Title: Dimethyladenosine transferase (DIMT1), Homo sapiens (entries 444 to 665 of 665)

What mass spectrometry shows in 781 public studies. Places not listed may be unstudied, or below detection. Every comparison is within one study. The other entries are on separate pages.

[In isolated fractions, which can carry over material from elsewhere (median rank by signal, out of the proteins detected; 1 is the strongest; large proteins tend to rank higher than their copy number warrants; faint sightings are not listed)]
- K562 cells, lysosomal insoluble fraction  rank 730 of 3600 (1 study)
- L363 cells, cell surface  rank 660 of 3000 (1 study)
- HEK293 cells, Sarkosyl-soluble fraction  rank 730 of 3300 (1 study)
- RPE1 cells, DNA-protein cross-links  rank 620 of 2200 (1 study)
- BEL-1 cells, cell surface  rank 640 of 2300 (1 study)
- foreskin fibroblasts, nucleus  rank 910 of 4500 (1 study)
- AMO-1 cells, cell surface  rank 760 of 3000 (2 studies, 630 to 890)
- HEK293 cells, chromatin  rank 940 of 4500 (1 study)
- SUP-B15 cells, cell surface  rank 680 of 2300 (1 study)
- SEM cells, cell surface  rank 690 of 2400 (1 study)
- Huh7 cells, nucleus  rank 930 of 4200 (1 study)
- HEK293F cells, nucleus  rank 1100 of 5100 (1 study)
- SU-DHL-5 cells, chromatin  rank 870 of 3400 (1 study)
- U2OS cells, microtubule-enriched residue  rank 810 of 2800 (1 study)
- EBV B lymphoblastoid cells, cell surface  rank 810 of 2700 (1 study)
- fibroblasts, nucleus (Homo sapiens with Murine respirovirus)  rank 1500 of 6600 (1 study)
- fibroblasts, nucleus  rank 1500 of 6600 (1 study)
- NGP cells, plasma membrane  rank 1400 of 5500 (1 study)
- IMR-90 cells, insoluble fraction  rank 1700 of 7300 (1 study)
- naive pluripotent stem cells, chromatin  rank 1500 of 5600 (1 study)
- PC-3 cells, membranes  rank 1400 of 4600 (1 study)
- A549 cells, early endosomes (Homo sapiens with Influenza A virus)  rank 2000 of 7400 (1 study)

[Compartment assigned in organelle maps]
- nucleus  U2OS cells, NCI-H1568 cells, NCI-H1975 cells, NCI-H2009 cells, NCI-H727 cells, iNeurons, CFBE41o- cells
- high-density nucleosol, including ribosome  HCC827 cells, MCF7 cells, NCI-H322 cells, U251 cells

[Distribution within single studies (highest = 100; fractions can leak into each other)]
- pleura cancer cell lines 100, biliary tract cancer cell lines 93, thyroid cancer cells 86, haematopoietic and lymphoid cancer cell lines 72, down to bone cancer cell lines 42
- CAL-51 cells 100, HCC38 cells 54, MCF7 cells 53, HCC1143 cells 51, down to HCC1419 cells 30
- HCC2157 cells 100, MDA-MB-231 cells 87, BT-549 cells 74, MDA-MB-468 cells 63, down to SUM185PE cells 43
- liver sinusoidal endothelial cells 100, Kupffer cells 41, hepatic stellate cells 24, hepatocytes 4
- RKO cells 100, induced pluripotent stem cells 57, HT-29 cells 57
- Kasumi-1 cells 100, ME-1 cells 79, RS4;11 cells 79, SIG-M5 cells 77, down to Mono-Mac-6 cells 37
- SU.86.86 cells 100, KYSE-270 cells 55, COR-L24 cells 13, TT cells 12
- HLE cells 100, HLF cells 71, HuH-1 cells 56, SNU-182 cells 53, down to Hep3B cells 20
- Jurkat cells 100, BLM cells 91, SK-MEL-147 cells 86, NCI-H2030 cells 72, down to MCF7 cells 40
- AsPC-1 cells 100, MIA PaCa-2 cells 85, PANC-1 cells 58, HPAC cells 44, down to SW1990 cells 34
- HLE cells 100, HLF cells 70, HuH-1 cells 56, SNU-182 cells 53, down to Hep3B cells 20
- astrocytes 100, GIN28 cells 73, GIN8 cells 67, GIN31 cells 46
- A2780 cells 100, ES-2 cells 67, JHOC-5 cells 58, IGROV1 cells 54, down to OVSAHO cells 17
- K562 cells 100, MOLM-16 cells 68, NOMO-1 cells 50
- fractions of HEK293T cells: microsomes 100, REEP5-positive ER membrane vesicles 54, whole 33
- fractions of HEK293T cells: microsomes 100, SEC61b-positive ER membrane vesicles 46, whole 32

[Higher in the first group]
- alpha variant SARS-CoV-2 (7 days) vs not infected [human Calu-3 lung adenocarcinoma cells]: 1.7-fold (n=3)
- BRG1 knockout after 8 months vs early time point [human HCT116 colorectal cancer cells]: 1.3-fold (n=2)
- heat shock vs control [crude chromatin fraction of human HEK293 cells]: 1.5-fold (n=3)
- heat shock followed by recovery vs control [crude chromatin fraction of human HEK293 cells]: 1.5-fold (n=3)
- MG132 (from 2 h after infection) vs no MG132, in vaccinia virus infection at 12 h [human HFFF-TERT fibroblasts]: 1.4-fold (n=3)
- iPSC 201B7 vs parental dermal fibroblasts [human induced pluripotent stem cells 201B7 vs human dermal fibroblasts HDF1388 in culture]: 3.3-fold (n=3)
- day 7 of neuronal differentiation vs undifferentiated iPSCs [human KOLF2.1J iPSCs differentiated into neurons in culture]: 2.3-fold (n=5)
- day 10 of neuronal differentiation vs undifferentiated iPSCs [human KOLF2.1J iPSCs differentiated into neurons in culture]: 2.3-fold (n=5)
- chronic BRAF-inhibitor resistant vs parental, both DMSO-treated [human K029A melanoma cells]: 1.5-fold (n=3)
- stimulation (anti-CD3/CD28, IL-12, IL-18, 18 h) vs IL-2 only [IL-2 expanded human MAIT cells isolated from blood and cultured]: 1.6-fold (n=4)
- COX4I1 sgRNA vs control sgRNA [mitochondria isolated from human MOLM-13 Cas9-expressing leukemia cells]: 1.4-fold (n=3)
- PRLX-93936 (500 nM, 10 h) vs DMSO [human PANC-1 pancreatic cancer cells]: 1.7-fold (n=3)
- 12 h after enzymatic dissociation vs undissociated monolayer [human induced pluripotent stem cell-derived retinal pigment epithelium monolayers]: 1.4-fold (n=3)
- 48 h after enzymatic dissociation vs undissociated monolayer [human induced pluripotent stem cell-derived retinal pigment epithelium monolayers]: 1.5-fold (n=3)
- chronic vs acute stimulation at day 6 [in vitro stimulated primary human T cells]: 2.8-fold (n=3)
- H2O2 (60 min) vs untreated [chromatin fraction of human U2OS cells]: 1.5-fold (n=4)
- TBXT-inhibiting DARPin D4 vs control DARPin E3_5, both with non-targeting sgRNA [human UM-Chor1 chordoma cells expressing Cas9]: 1.8-fold (n=3)
- TBXT-inhibiting DARPin D4 vs control DARPin E3_5, both with IGFBP3 knockout [human UM-Chor1 chordoma cells expressing Cas9]: 1.7-fold (n=3)

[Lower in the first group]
- 6 Gy irradiation (48 h) vs untreated, in PBRM1 knockout cells [human 1BR3-hTERT immortalized fibroblasts]: 1.9-fold (n=2)
- dBET6-resistant vs parental [human A1847 ovarian cancer cells]: 3.2-fold (n=4)
- thalidomide-degrader-resistant vs parental [human A1847 ovarian cancer cells]: 1.9-fold (n=4)
- vemurafenib (24 h) vs untreated [human A375 melanoma cells]: 1.6-fold (n=3)
- tazemetostat vs DMSO, wild-type HIV-1 infection [human CD4+ T cells infected in vitro with wild-type HIV-1]: 1.6-fold (n=6)
- day 43 vs day 0 of differentiation [human cerebral organoids derived from stem cells]: 1.5-fold (n=4)
- day 120 vs day 0 of differentiation [human cerebral organoids derived from stem cells]: 1.6-fold (n=4)
- differentiated cells vs stem cells [differentiated epithelial cells of human colon organoids grown in vitro vs stem cells of human colon organoids grown in vitro]: 1.6-fold (n=3)
- cortical organoids (IDMA medium) vs undifferentiated iPSCs [10-week cortical organoids differentiated from human induced pluripotent stem cells vs human induced pluripotent stem cells (UCLiOO017-A-1 line)]: 5-fold (n=3)
- STM METTL3 inhibitor vs DMSO [cultured human cells]: 1.6-fold (n=4)
- 14 days of differentiation (PBS) vs undifferentiated [human neural stem cells differentiated in culture for 14 days vs human neural stem cells in culture]: 2.5-fold (n=3)
- embryoid body differentiation vs undifferentiated stem cells [embryoid bodies differentiated from human HS980 embryonic stem cells vs human HS980 embryonic stem cells]: 1.4-fold (n=3)
- polychromatophilic stage vs late basophilic stage [FACS-sorted erythroid cells from in vitro differentiation of human CD34+ hematopoietic stem and progenitor cells]: 1.6-fold (n=4)
- doxycycline-induced EWSR1-FLI1 knockdown vs untreated [human EW-7 Ewing sarcoma cells with doxycycline-inducible EWSR1-FLI1 shRNA]: 1.6-fold (n=3)
- 5 µM FRB44 vs untreated [patient-derived GNS166 glioma stem cells cultured as adherent neural stem cell cultures]: 1.6-fold (n=4)
- YRDC knockdown vs control knockdown, both in high threonine medium [human GSC456 glioblastoma stem cells]: 1.6-fold (n=4)
- gefitinib-resistant HCC827/GR vs parental HCC827 [human HCC827 lung adenocarcinoma cells]: 1.5-fold (n=3)
- TGFB1 (10 ng/mL, 48 h) vs untreated [human HCCLM3 hepatocellular carcinoma cells]: 2.2-fold (n=3)
- CB039 (24 h) vs DMSO [human HCT-116 colon cancer cells]: 1.6-fold (n=4)
- indisulam (24 h) vs DMSO [human HCT116 cells]: 2-fold (n=6)
- MRPS31 knockout vs wild type [human HEK293 cells]: 1.5-fold (n=4)
- chronic heat stress 39 °C for 4 days vs 37 °C, wild type [human HEK293T cells]: 1.7-fold (n=3)
- chronic heat stress 39 °C for 4 days vs 37 °C, Hsp90α knockout [human HEK293T cells]: 2.5-fold (n=3)
- chronic heat stress 39 °C for 4 days vs 37 °C, Hsp90β knockout [human HEK293T cells]: 2.1-fold (n=3)
- 14 days on 2D polystyrene vs day 0 [CD34-positive hematopoietic stem cells from mobilized peripheral blood of healthy donors, expanded in vitro]: 1.7-fold (n=4)
- 14 days on 3D PDMS scaffolds vs day 0 [CD34-positive hematopoietic stem cells from mobilized peripheral blood of healthy donors, expanded in vitro]: 2-fold (n=4)
- sodium butyrate (0.5 mM, 5 days) vs undifferentiated [human HL-60 clone 15 cells]: 1.9-fold (n=4)
- miR-940 overexpression vs control pre-miR transfection [human HT-1080 fibrosarcoma cells]: 2.4-fold (n=4)
- RSL3 vs vehicle (DMSO) [human HT-1080 fibrosarcoma cells]: 1.3-fold (n=3)
- day 7 vs day 0 of differentiation [human imBMEP-A immortalized bone marrow erythroid progenitor cells]: 9.5-fold (n=8)
- replicative senescent vs proliferative [NP-40-insoluble fraction of human IMR90 lung fibroblasts]: 1.5-fold (n=4)
- DMAG-17 (3 days) vs untreated [proliferative early-passage human IMR90 lung fibroblasts]: 1.5-fold (n=3)
- serum starvation (0.01% FBS, 1 day) vs complete medium [proliferative early-passage human IMR90 lung fibroblasts]: 1.6-fold (n=3)
- induced hepatocytes vs iPSCs, both control [induced hepatocytes differentiated from human iPSCs in culture vs human induced pluripotent stem cells]: 2.8-fold (n=5)
- Ngn2-induced neurons (18 days) vs hiPSCs [human hiPSC-derived Ngn2-induced neurons vs human hiPSCs]: 4.5-fold (n=2)
- differentiation time point 10 vs time point 1 [human iPSC-derived NGN2-induced glutamatergic neurons]: 4.2-fold (n=2)
- day 1 vs day 0 of neuronal differentiation [H9 human embryonic stem cells differentiating into induced neurons by NGN2 induction]: 1.3-fold (n=2)
- day 2 vs day 0 of neuronal differentiation [H9 human embryonic stem cells differentiating into induced neurons by NGN2 induction]: 1.7-fold (n=2)
- day 4 vs day 0 of neuronal differentiation [H9 human embryonic stem cells differentiating into induced neurons by NGN2 induction]: 1.6-fold (n=2)
- day 6 vs day 0 of neuronal differentiation [H9 human embryonic stem cells differentiating into induced neurons by NGN2 induction]: 1.7-fold (n=2); this study has 3 more such comparisons
- 9 days of differentiation vs undifferentiated iPSCs [human iPSC-derived NGN2-induced glial-free excitatory neurons (igNeurons) differentiated from iPSCs]: 7.7-fold (n=3)
- day 40 neurons vs undifferentiated iPSCs [human iPSC-derived NGN2-induced glial-free excitatory neurons (igNeurons) differentiated from iPSCs]: quantified only in iPSC day 0 (n=3)
- day 7 of neuronal induction vs undifferentiated iPSCs [human iPSC-derived cells carrying doxycycline-inducible NGN2, cultured feeder-free]: 5.1-fold (n=3)
- day 14 of neuronal induction vs undifferentiated iPSCs [human iPSC-derived cells carrying doxycycline-inducible NGN2, cultured feeder-free]: 3.6-fold (n=3)
- day 60 vs day 5 of maturation, cTnC D65A mutant [human iPSC-derived cardiomyocytes]: 4.1-fold (n=3)
- iPSC-derived endothelial cells (day 21) vs undifferentiated iPSCs [human iPSC-derived endothelial cells vs human induced pluripotent stem cells]: 2.2-fold (n=3)
- day 17 of differentiation vs day 0 [human induced pluripotent stem cells differentiated into keratinocytes in culture]: 2.3-fold (n=5)
- day 1 vs day 0 of doxycycline-induced NGN3 differentiation [human NGN3-inducible iPSC-derived neurons (NGN3m line) differentiated in culture]: 1.6-fold (n=3)
- day 3 vs day 0 of doxycycline-induced NGN3 differentiation [human NGN3-inducible iPSC-derived neurons (NGN3m line) differentiated in culture]: 1.9-fold (n=3)
- day 5 vs day 0 of doxycycline-induced NGN3 differentiation [human NGN3-inducible iPSC-derived neurons (NGN3m line) differentiated in culture]: 2.4-fold (n=3)
- day 4 of differentiation vs day 0 iPSCs [human Ff-I01 iPSCs differentiated into hepatocyte-like cells in 2D culture]: 1.6-fold (n=2)
- day 9 of differentiation vs day 0 iPSCs [human Ff-I01 iPSCs differentiated into hepatocyte-like cells in 2D culture]: 1.6-fold (n=3)
- day 11 of differentiation vs day 0 iPSCs [human Ff-I01 iPSCs differentiated into hepatocyte-like cells in 2D culture]: 1.7-fold (n=3)
- day 13 of differentiation vs day 0 iPSCs [human Ff-I01 iPSCs differentiated into hepatocyte-like cells in 2D culture]: 2.2-fold (n=3); this study has 2 more such comparisons
- basal-out suspension culture vs Matrigel culture, both in differentiation medium for 6 days [human jejunal enteroids derived from adult stem cells]: 2.8-fold (n=4)
- apical-out suspension culture vs Matrigel culture, both in differentiation medium for 6 days [human jejunal enteroids derived from adult stem cells]: 11-fold (n=4)
- PMA vs untreated, in SNORD91A-inactivated cells [human K562 cells with SNORD91A gene inactivated]: 2-fold (n=4)
- ATP6V1E1 knockdown vs non-targeting control [lysosomes isolated by Lyso-IP from human K562 CRISPRi cells (total lysosomal extract)]: 2.6-fold (n=3)
- 50 µM forskolin (24 h) vs ethanol solvent control [human KGN granulosa tumor cells]: 1.6-fold (n=3)
- differentiation day 3 (72 h) vs proliferating myoblasts (day -1) [immortalized human KM155C25 skeletal muscle satellite cells]: 1.4-fold (n=3)
- differentiation day 4 (96 h) vs proliferating myoblasts (day -1) [immortalized human KM155C25 skeletal muscle satellite cells]: 1.5-fold (n=3)
- 10 nM R1881 vs ethanol vehicle [human LNCaP cells grown in charcoal-stripped serum medium]: 2.4-fold (n=3)
- compound T (48 h) vs DMSO [human LNCaP cells]: 1.7-fold (n=3)
- day 15 of differentiation vs day 0, wild type [human LUHMES cells differentiated towards neurons in culture]: 8.2-fold (n=3)
- M1 macrophages vs monocytes [monocyte-derived myeloid cells from healthy human blood donors vs monocytes from healthy human blood donors]: 3.1-fold (n=3)
- M2 macrophages vs monocytes [monocyte-derived myeloid cells from healthy human blood donors vs monocytes from healthy human blood donors]: 1.8-fold (n=3)
- TGF-β1 (10 days) vs untreated [human MCF10A cells]: 1.3-fold (n=2)
- FGF2 (24 h) vs control [human MCF-7 breast cancer cells]: 1.6-fold (n=3)
- STARD7 shRNA knockdown vs control shRNA [human MCF7 breast cancer cells]: 1.5-fold (n=3)
- long-term estrogen-deprived (LTED) vs parental, both serum-starved and unstimulated [human MCF7 breast cancer cells]: 1.6-fold (n=3)
- long-term estrogen-deprived (LTED) cells in their own estrogen-free medium vs parental cells in normal medium [human MCF7 breast cancer cells]: 1.7-fold (n=3)
- palbociclib (7 days) vs DMSO, in serum-containing medium [human MDA-MB-231 breast cancer cells]: 3.6-fold (n=2)
- palbociclib (7 days) vs DMSO, serum-free medium for the last 24 h [human MDA-MB-231 breast cancer cells]: 2.6-fold (n=3)
- Melbourne Medium vs conventional DMEM, both in 2D culture [human MDA-MB-231 breast cancer cells]: 1.8-fold (n=4)
- actinomycin D (18 h) vs untreated [human MDA-MB-231 breast cancer cells]: 1.8-fold (n=5)
- radioresistant vs parental (radiosensitive) [human MDA-MB-231 triple-negative breast cancer cells]: 2.3-fold (n=3)
- PMA (96 h) vs untreated [human MO3.13 oligodendroglial cell line]: 1.8-fold (n=3)
- PMA vs untreated [human MO3.13 oligodendroglial cell line]: 1.6-fold (n=3)
- M1 polarization (LPS + IFN-gamma) vs M2 polarization (IL-4 + IL-13) [in vitro polarized macrophages derived from blood monocytes of healthy donors]: 2.5-fold (n=3)
- day 10 vs day 1 of differentiation, with IGF1 [primary human myotubes differentiated in culture from skeletal muscle myoblasts in serum-free medium]: 1.6-fold (n=4)
- MEK inhibitor (72 h) vs DMSO [human high-grade serous ovarian cancer cells]: quantified only in DMSO (n=3)
- RMC-7977 (168 h) vs DMSO [human PANC-1 pancreatic cancer cells]: 2.3-fold (n=3)
- 5 uM brequinar (24 h) vs DMSO [human PaTu-8902 pancreatic cancer cells]: 1.6-fold (n=3)
- 500 nM brequinar (7 days) vs DMSO [human PaTu-8902 pancreatic cancer cells]: 1.7-fold (n=3)
- 5 uM brequinar (7 days) vs DMSO [human PaTu-8902 pancreatic cancer cells]: 2.2-fold (n=3)
- 5 uM brequinar (24 h) vs DMSO [human PaTu-8988T pancreatic cancer cells]: 1.9-fold (n=3)
- PC3 prostate cancer cells vs benign RWPE-1 cells, both in MEM [human PC3 prostate cancer cells vs human RWPE-1 benign prostate epithelial cells]: 1.6-fold (n=3)
- STAU1 knockdown vs control [human RD embryonal rhabdomyosarcoma cells]: 1.7-fold (n=3)
- day 3 vs day 0 of neuronal induction, 2D culture [human ReNcell neural stem cells differentiated into neurons]: 2.6-fold (n=2)
- day 8 vs day 0 of neuronal induction, 2D culture [human ReNcell neural stem cells differentiated into neurons]: 3.1-fold (n=2)
- day 18 vs day 0 of neuronal induction, 2D culture [human ReNcell neural stem cells differentiated into neurons]: 2.4-fold (n=2)
- day 3 vs day 0 of neuronal induction, 3D culture [human ReNcell neural stem cells differentiated into neurons]: 1.9-fold (n=2); this study has 2 more such comparisons
- palbociclib alone (enlarged) vs palbociclib plus Torin1 for 6 days [human RPE1 cells arrested in G1 with palbociclib]: 1.3-fold (n=3)
- retinoic acid (7 days) vs vehicle [human SH-SY5Y neuroblastoma cells]: quantified only in vehicle 7 d (n=3)
- differentiated vs undifferentiated, wild type [human SH-SY5Y neuroblastoma cells]: 1.7-fold (n=3)
- retinoic acid in 3% FBS for 6 days vs undifferentiated [human SH-SY5Y neuroblastoma cells]: 1.9-fold (n=3)
- retinoic acid then retinoic acid plus TPA in 3% FBS for 6 days vs undifferentiated [human SH-SY5Y neuroblastoma cells]: 2-fold (n=3)
- PMA-differentiated M0 macrophages vs undifferentiated THP-1 monocytes [PMA-differentiated human THP-1 macrophages vs human THP-1 cells]: 1.9-fold (n=3)
- 2% DMSO vs N2B27 medium without DMSO [human naive pluripotent stem cells differentiated in 2D culture toward trophectoderm]: 1.6-fold
- temozolomide for 3 days vs untreated [human U251 glioblastoma cells under continuous temozolomide treatment]: 2.1-fold (n=5)
- temozolomide for 6 days vs untreated [human U251 glioblastoma cells under continuous temozolomide treatment]: 2.4-fold (n=5)
- temozolomide for 10 days vs untreated [human U251 glioblastoma cells under continuous temozolomide treatment]: 2-fold (n=5)
- temozolomide for 13 days vs untreated [human U251 glioblastoma cells under continuous temozolomide treatment]: 1.7-fold (n=5)
- 1 nM R1881 for 28 h vs DMSO [human VCaP prostate cancer cells after 2 days in hormone-deprived medium]: 1.6-fold (n=3)
- reconditioning with whole blood vs decellularized [tissue-engineered human veins]: 1.7-fold (n=15)

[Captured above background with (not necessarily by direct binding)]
- HA-SARS-CoV ORF9b pull-down vs control pull-down [anti-HA pull-downs from human A549 cells expressing HA-tagged viral proteins]: 2.1-fold (n=4)
- anti-SND1 pull-down vs IgG, uninfected cells [co-immunoprecipitations from human A549-ACE2 cells]: 2.8-fold (n=2)
- Nsp1 pull-down vs control pull-down [affinity purifications from human cells expressing SARS-CoV-2 Nsp1]: 4.9-fold (n=3)
- RPS3 pull-down vs control pull-down [pull-downs from cultured human cells]: quantified only in RPS3 (n=3)
- RPS3 pull-down vs control pull-down, both with PR20 treatment [pull-downs from cultured human cells]: quantified only in RPS3 + PR20 (n=3)
- modified AMANZI A RNA pull-down vs sense control RNA pull-down [RNA pull-downs from nuclear extract of human cultured cells]: 2.4-fold (n=3)
- AMANZI G RNA pull-down vs sense control RNA pull-down [RNA pull-downs from nuclear extract of human cultured cells]: 3.1-fold (n=3)
- Sid bait pull-down vs resin without bait, untreated cells [Sid-bait resin pull-downs from human cultured cells]: quantified only in untreated, Sid (n=3)
- Sid bait pull-down vs resin without bait, monensin-treated cells [Sid-bait resin pull-downs from human cultured cells]: quantified only in monensin, Sid (n=3)
- PHB2-BirA*-Flag pull-down vs BirA*-Flag alone [streptavidin pull-downs from human cultured cells expressing BirA*-Flag fusions]: 4-fold (n=3)
- LNA phosphorothioate SSO pull-down vs beads alone [streptavidin bead pull-downs from lysates of differentiated human KM571 muscle cells]: quantified only in LNA SSO (n=3)
- 2'MOE phosphorothioate SSO pull-down vs beads alone [streptavidin bead pull-downs from lysates of differentiated human KM571 muscle cells]: quantified only in 2'MOE SSO (n=3)
- tcDNA phosphorothioate SSO pull-down vs beads alone [streptavidin bead pull-downs from lysates of differentiated human KM571 muscle cells]: quantified only in tcDNA SSO (n=3)
- tcDNA TSB-C1 pull-down vs beads alone [streptavidin bead pull-downs from lysates of differentiated human KM571 muscle cells]: quantified only in tcDNA TSB-C1 (n=3)
- tcDNA TSB-T3 pull-down vs beads alone [streptavidin bead pull-downs from lysates of differentiated human KM571 muscle cells]: quantified only in tcDNA TSB-T3 (n=3)
- BirA*-GR pull-down vs BirA* alone, both vehicle-treated [BioID streptavidin pull-downs of BirA*-GR from human Flp-In T-REx 293 cells vs streptavidin pull-downs of BirA* control from human Flp-In T-REx 293 cells]: 20-fold (n=2)
- RPAP3 BioID vs EGFP BioID, with FBS [streptavidin pull-downs of BioID-labelled proteins from human Flp-In T-REx 293 cells]: 3.2-fold (n=3)
- RPAP3 BioID vs EGFP BioID, starvation [streptavidin pull-downs of BioID-labelled proteins from human Flp-In T-REx 293 cells]: 2.7-fold (n=3)
- FLAG-TurboID-UPF1 vs FLAG-TurboID alone, in SMG7 knockout cells [streptavidin pull-downs of biotinylated proteins from human Flp-In T-REx 293 cells expressing FLAG-TurboID constructs]: quantified only in UPF1 SMG7 KO (n=3)
- FLAG-TurboID-UPF1 vs FLAG-TurboID alone, in SMG7 knockout cells with SMG5 knockdown [streptavidin pull-downs of biotinylated proteins from human Flp-In T-REx 293 cells expressing FLAG-TurboID constructs]: quantified only in UPF1 KO+SMG5 KD (n=3)
- RPS3A-GFP pull-down vs untagged control [anti-GFP pull-downs from human HCT116 cells]: 3.6-fold (n=3)
- TSR1-GFP pull-down vs untagged control [anti-GFP pull-downs from human HCT116 cells]: 3-fold (n=3)
- MafB-transfected anti-MafB pull-down vs control pull-down [anti-MafB immunoprecipitates from human HEK-293 cells]: quantified only in MafB (n=3)
- GFP-METTL9 pull-down vs GFP alone [GFP-Trap pull-downs from human HEK-293 T-REx Flp-In cells]: 5.7-fold (n=3)
- wild-type FUBI-eS30-StHA pull-down vs HASt-GFP pull-down [StrepTactin pull-downs from human HEK293 Flp-In T-REx cells]: quantified only in FUBI-eS30 WT (n=3)
- G73,74A FUBI-eS30-StHA pull-down vs HASt-GFP pull-down [StrepTactin pull-downs from human HEK293 Flp-In T-REx cells]: quantified only in G73,74A mutant (n=3)
- G74V FUBI-eS30-StHA pull-down vs HASt-GFP pull-down [StrepTactin pull-downs from human HEK293 Flp-In T-REx cells]: quantified only in G74V mutant (n=3)
- Flag-GNL3 pull-down vs Flag vector control pull-down [anti-Flag pull-downs from human HEK293 cells stably expressing Flag vector or Flag-GNL3]: quantified only in Flag-GNL3 (n=3)
- CEP70 CC1-2 fragment pull-down vs RAF1 control pull-down [anti-FLAG pull-downs from human HEK293T cells transfected with N-terminal Strep-Flag-tagged constructs]: 7.5-fold (n=6)
- RPL19-9xFLAG pull-down vs parental HEK293T pull-down [anti-FLAG pull-downs from human HEK293T cells]: 2.3-fold (n=4)
- RPL28-9xFLAG pull-down vs parental HEK293T pull-down [anti-FLAG pull-downs from human HEK293T cells]: 5.3-fold (n=4)
- RPS18-9xFLAG pull-down vs parental HEK293T pull-down [anti-FLAG pull-downs from human HEK293T cells]: 4.5-fold (n=4)
- Flag-YTHDC1 pull-down vs empty vector pull-down [anti-FLAG pull-downs from human HEK293T cells]: 5-fold (n=3)
- HA-tagged IGF2BP2 pull-down vs empty-vector control pull-down, mock-infected [anti-HA pull-downs from human Huh7.5 hepatoma cells]: quantified only in IGF2BP2 mock (n=5)
- NEK5-BioID pull-down vs empty-vector BioID [streptavidin pull-downs of biotinylated proteins from human MCF-10A breast epithelial cells stably expressing BioID fusions]: quantified only in NEK5-BioID (n=3)
- CXXC1 pull-down vs IgG control [anti-IgG, anti-CXXC1 and anti-SETD1 immunoprecipitations from human multiple myeloma cells]: quantified only in CXXC1 IP (n=4)
- vA-202 lncRNA pull-down vs beads-only control [streptavidin bead pull-downs from human ovarian cancer epithelial cell lysate]: quantified only in vA-202 RNA (n=3)
- FLAG-CT45 pull-down vs FLAG alone [anti-FLAG pull-downs from human OVCAR5 cells]: 2.6-fold (n=3)
- NS4B BioID vs negative control [BioID proximity-labelled proteins from human T-REx HEK293 cells]: 4.3-fold (n=4)
- GFP-FAM111A wild type with doxycycline vs no doxycycline [GFP-Trap pull-downs from human U2OS cells with doxycycline-inducible GFP-FAM111 constructs]: quantified only in FAM111A WT (n=3)
- GFP-TPX2 pull-down vs GFP alone [anti-GFP pull-downs from human U2OS cells]: 2.4-fold (n=3)

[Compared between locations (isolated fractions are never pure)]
- late vs early endosomes, infected without amphotericin B [Homo sapiens A549 cells]: 2-fold lower (n=3)
- nucleus vs cytosol, resting cells [Homo sapiens CD4+ T cells]: 3.2-fold higher (n=3)
- nucleus vs cytoplasm in mock-infected cells [Homo sapiens cultured cells]: 8.1-fold higher (n=4)
- fibroblasts vs iPSCs [Homo sapiens]: 1.5-fold lower (n=3)
- nuclear vs cytoplasmic fraction, mock-infected [Homo sapiens foreskin fibroblasts]: 7.1-fold higher (n=3)
- nuclear fraction vs cytoplasmic fraction [Homo sapiens HEK293F cells]: 5.2-fold higher (n=4)
- microsomes vs cell lysate [human HEK293T cells expressing cleavable epitope-tagged REEP5]: 2.9-fold higher (n=3)
- microsomes vs cell lysate [human HEK293T cells expressing cleavable epitope-tagged SEC61b]: 3-fold higher (n=3)
- HLE cells vs PH5CH hepatocytes [Homo sapiens]: 2.3-fold higher (n=3)
- HUVECs vs iPSCs [Homo sapiens]: 2.3-fold lower (n=3)
- liver sinusoidal endothelial cells vs hepatocytes [Homo sapiens]: 20-fold higher (n=3)
- hSYN1::dTomato+ neurons vs SOX2::EGFP+ progenitors at day 40 [Homo sapiens]: 2-fold lower (n=3)
- hSYN1::dTomato+ neurons vs SOX2::EGFP+ progenitors at day 60 [Homo sapiens]: 1.6-fold lower (n=3)
- hSYN1::dTomato+ neurons vs SOX2::EGFP+ progenitors at day 90 [Homo sapiens]: 1.4-fold lower (n=3)
- hSYN1::dTomato+ neurons vs SOX2::EGFP+ progenitors at day 120 [Homo sapiens]: 1.4-fold lower (n=3)
- RKO cells vs iPSCs [Homo sapiens]: 1.7-fold higher (n=3)

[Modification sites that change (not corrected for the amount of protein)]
- S292 phosphorylation (Q9UNQ2): copanlisib (24 h) vs vehicle control (24 h) [human pancreatic ductal adenocarcinoma cells]: 1.6-fold higher (n=3)
- S292 phosphorylation (Q9UNQ2): copanlisib plus subasumstat (24 h) vs vehicle control (24 h) [human pancreatic ductal adenocarcinoma cells]: 1.6-fold higher (n=3)